# rpl14 50S ribosomal protein L14, Haloferax volcanii

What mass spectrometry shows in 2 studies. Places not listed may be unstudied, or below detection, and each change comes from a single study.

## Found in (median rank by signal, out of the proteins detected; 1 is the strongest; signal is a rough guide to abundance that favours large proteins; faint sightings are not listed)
cultured cells: rank 64 of 2200 (1 study)

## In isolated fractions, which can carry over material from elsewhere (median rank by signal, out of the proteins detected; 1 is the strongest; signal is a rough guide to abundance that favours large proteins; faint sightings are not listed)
cultured cells, membranes: rank 47 of 2200 (1 study)
cultured cells, soluble fraction: rank 110 of 2200 (1 study)